Title: Lipids of the heart of sedentary adult male F344 rats (positive-mode LC-MS)

This material is heart tissue from six-month-old male Fischer 344 rats kept as sedentary controls alongside an eight-week endurance treadmill programme. On training days they were placed on a treadmill set at zero speed. Powdered hearts were extracted with isopropanol and profiled by reversed-phase LC-MS in positive ion mode. Response in this mode varies strongly by lipid class, so abundance ranks are most meaningful within a class.

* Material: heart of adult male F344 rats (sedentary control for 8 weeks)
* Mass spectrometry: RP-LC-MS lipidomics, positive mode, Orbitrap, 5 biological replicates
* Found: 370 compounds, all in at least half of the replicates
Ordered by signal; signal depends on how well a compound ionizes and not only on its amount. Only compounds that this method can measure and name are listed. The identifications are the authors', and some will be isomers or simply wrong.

* PC 38:4
* PC 36:4
* PC 38:6
* Carnitine
* PC 34:1
* PC 36:2
* PC 40:6
* PC 38:5
* PC 34:2
* PC O-36:5
* PE 18:0_20:4
* PC 36:1
* PE 40:6
* NAE 18:0
* PC 32:0
* PC 40:5
* CAR 2:0
* PE O-16:1/22:6
* PC 36:3
* PE 38:6
* Coenzyme Q9
* PE 40:5
* CoQ9H2
* PE O-18:2/20:4 or PE O-16:1/22:5
* TG 16:0_18:1_18:2
* PC 37:4
* PC 40:4
* PC O-38:6
* PE O-18:1/20:4
* SM 34:1;O2
* PC 34:0
* PC 40:8
* TG 18:1_18:1_18:2
* LPC 18:0
* PE O-18:2/22:6
* PC O-38:7
* SM 40:1;O2
* SM 38:1;O2
* PE O-18:1/22:6
* TG 52:2
* PE 36:4
* SM 36:1;O2
* PE 18:1_20:4
* TG 18:1_18:1_18:1
* TG 16:0_16:0_18:1
* TG 16:0_16:1_18:1 or TG 14:0_18:1_18:1
* PC 40:7
* TG 16:1_18:1_18:2
* TG 18:1_18:2_18:2
* CAR 16:0
* PC 38:3
* SM 42:1;O2
* CAR 18:0;O
* SM 42:2;O2
* CAR 18:1
* PC 39:4
* PE 40:7
* PC O-38:5
* TG 56:6
* CAR 18:1;O
* CAR 18:2
* TG 16:0_18:1_22:4
* TG 54:4
* TG 54:3
* LPC 16:0
* PE 18:0_18:2
* TG 54:5
* TG 56:7
* PC 36:5
* TG 16:0_18:1_22:6
* PE 40:8
* PI 18:0_20:4
* TG 52:1
* CoQ10H2
* PS 18:0_22:6
* SM 41:1;O2
* PE O-18:1/22:5
* TG 54:2
* TG 18:0_18:1_22:6
* CAR 18:0
* PE 34:2
* TG 16:0_18:2_20:4
* PE O-16:1/22:4
* PC 32:1
* DG 18:0_20:4
* TG 16:0_18:2_22:6
* PE 38:5
* PE 18:0_22:4
* PE 36:3
* TG 54:6
* SM 40:2;O2
* TG 58:8
* TG 58:9
* PC O-36:4
* PC 35:1
* TG 16:0_16:0_22:6
* Cer 18:1;O2/24:0
* TG 58:6
* PC O-32:1
* PC 38:2
* TG 16:0_16:0_16:0 or TG 14:0_16:0_18:0
* PC 31:0
* PE 34:1
* PC O-32:0
* PC 39:5
* CAR 16:0;OH
* TG 50:3
* Coenzyme Q10
* CAR 14:0
* TG 58:10
* PC O-34:1
* PC 30:0
* CAR 3:0
* CAR 16:1
* TG 18:0_20:4_22:6
* PE O-18:2/22:5
* Glycerophosphocholine
* SM 42:3;O2
* TG 18:2_18:2_22:4
* PC 39:6
* PC 37:6
* TG 52:4
* PC 35:4
* SM 38:2;O2
* PC 33:0
* TG 56:4
* PC 35:2
* PS 18:0_20:4
* SM 36:2;O2
* CAR 20:4
* PE 36:1
* PC 33:1
* SM 35:1;O2
* PC 34:3
* LPC 20:4
* TG 16:0_16:0_18:0
* PE O-18:1/22:4
* CAR 16:2
* TG 18:1_18:1_20:1
* CAR 4:0;OH
* PE O-17:1/20:4
* CAR 14:0;OH
* SM 37:1;O2
* TG 16:0_18:0_22:6
* TG 18:2_18:2_20:4
* NAE 17:0
* PC 34:4
* PC O-40:7
* PC O-38:4
* PC 37:2
* TG 16:0_16:0_16:1 or TG 14:0_16:0_18:1
* CAR 14:1
* LPC 18:2
* PE 16:0_20:4
* PS 40:5
* SM 39:1;O2
* SM 41:2;O2
* PC 38:1
* LPC 18:1
* PC 36:0
* CAR 20:1
* CAR 12:0
* PE O-18:1/18:2
* TG 51:2
* DG 16:0_18:1
* CAR 4:0
* PC 42:7
* TG 16:0_18:2_18:3
* PC O-34:2
* CAR 14:1;O
* PC 41:6
* Cer 18:1;O2/22:0
* TG 14:0_16:0_18:2 or TG 14:0_16:1_18:1
* PS 40:4
* CAR 14:2
* PE O-38:5
* Cer 18:1;O2/18:0
* PC 41:3
* TG 18:0_18:0_20:4
* PC 42:6
* CAR 18:3
* Cer 18:1;O2/23:0
* PC 38:7
* PE O-16:1/18:1 or PE O-18:2/16:0
* SM 34:0;O2
* TG 54:1
* CAR 20:2
* TG 56:2
* Cer 18:2;O2/24:0
* SM 36:0;O2
* PE 20:4_22:4
* PC O-36:3
* PC O-40:6
* CE 20:4
* CAR 10:0
* PC 32:2
* PC 42:9
* TG 58:4
* SM 34:2;O2
* PE 44:10
* Cer 18:1;O2/24:1
* DG 16:0_18:2
* PC O-37:5
* DG 18:1_18:2
* TG 53:3
* PE O-36:4
* TG 54:7
* TG 58:3
* PC 42:5
* DG 18:1_20:4
* SM 39:2;O2
* DG 18:0_18:2
* CAR 6:0
* PC 42:8
* TG 16:1_18:2_18:2
* PE 18:0_20:3
* PE 42:10
* SM 43:1;O2
* PC 37:1
* DG 18:2_18:2
* DG 16:0_20:4
* TG 53:2
* NAE 15:0
* CAR 5:0
* DG 16:0_16:0
* NAE 22:0
* CAR 12:1
* TG 53:4
* PA 34:1
* TG 58:11
* TG 51:3
* CAR 8:0
* TG 58:2
* PC 37:3
* Cer 18:2;O2/22:0
* DG 16:0_18:0
* TG 58:5
* TG 14:0_16:0_16:0 or TG 12:0_16:0_18:0
* LPC 22:6
* TG 18:0_18:0_22:6
* PS 18:1_18:1
* CAR 22:4
* Cer 42:3;O2
* Cer 18:1;O2/25:0
* PI 18:0_22:5
* PC 37:0
* PE O-18:1/18:1
* PE O-18:2/22:4
* TG 60:4
* PC O-34:0
* CAR 16:2;OH
* TG 18:2_18:2_18:3
* CAR 16:3
* Cer 18:2;O2/23:0
* PC 35:3
* LPC 17:0
* TG 60:3
* SM 43:2;O2
* TG 52:6
* SM 33:1;O2
* CAR 15:0
* TG 49:2
* LPE 18:0
* PI 16:0_20:4
* PC 36:6
* SM 44:2;O2
* TG 15:0_16:0_18:0 or TG 16:0_16:0_17:1 or TG 16:0_16:1_17:0
* TG 56:1
* PG 18:0_20:4
* SM 44:1;O2
* Adenosine
* PI 18:0_22:6
* CAR 14:2;OH
* LPC 19:0
* PC 35:0
* CAR 12:0;OH
* PS 38:3
* DG 18:1_18:1
* TG 55:3
* PC 44:5
* TG 16:1_16:1_18:2
* PE O-40:4
* PI 36:3
* Arginine
* TG 48:3
* DG 18:0_18:1
* DG 18:1_22:6
* PE O-18:1_16:0
* DG 18:0_22:6
* CAR 10:0;O
* PC 42:4
* TG 51:4
* TG 46:2
* PE O-38:4
* PC 40:2
* TG 16:0_16:0_17:0 or TG 15:0_16:0_18:0 or TG 14:0_16:0_19:0
* PC 44:10
* TG 55:4
* TG 57:4
* PC O-33:0
* TG 55:5
* TG 50:5
* CAR 13:0
* PC 41:7
* CAR 24:1
* CAR 19:0
* SM 44:3;O2
* Cer 18:1;O2/21:0
* DG 18:0_22:4
* DG 16:0_22:4
* TG 17:1_18:2_18:2
* PC 38:0
* TG 55:1
* Cer 18:1;O2/26:1
* TG 58:1
* PE O-18:2_22:5
* TG 48:4
* LPE 16:0
* Cer 18:1;O2/16:0
* TG 57:3
* PC 40:1
* PC 44:12
* TG 57:2
* LPC 20:0
* PE O-18:1/24:5
* PE 36:5
* CAR 24:0
* TG 51:0
* TG 12:0_18:2_18:2
* TG 54:8
* Cer 18:1;O2/26:0
* PC O-30:0
* PC 40:0
* SM 34:1;O3
* LPC 22:5
* LPC 24:0
* LPC 20:1
* DG 18:2_20:1
* TG 10:0_16:1_18:1
* PC 44:4
* TG 10:0_18:1_18:2 or TG 12:0_16:1_18:2
* PC 42:3
* PC O-36:2
* PE O-34:1
* TG 18:2_18:3_20:5
* PC 17:0_18:1
* SM 32:1;O2
* HexCer 18:1;O2/22:0
* CE 22:6
* LPC 16:1
* TG 44:3
* PC 39:1
* Cer 18:0;O2/24:0
* DG 18:2_20:4
* PC O-36:1
* LPC 22:0
* TG 49:3
* CAR 26:1
* PC 42:2
* PE O-18:1/20:1
* TG 38:2
* CE 18:2
* PS 44:10
* SM 42:0;O2
* PG 36:4
* TG 4:0_16:0_18:1
* TG 18:2_18:2_18:2
* TG 4:0_18:1_18:2
* TG 36:1
* SM 38:4;O2

Polyunsaturated phosphatidylcholines, led by PC 38:4 and PC 36:4, dominate the top of the list. Free carnitine, acetylcarnitine and long-chain acylcarnitines such as CAR 16:0 and CAR 18:1 are well represented, reflecting the heart's fatty acid oxidation. Coenzyme Q9 outranks coenzyme Q10, the usual pattern in rodents.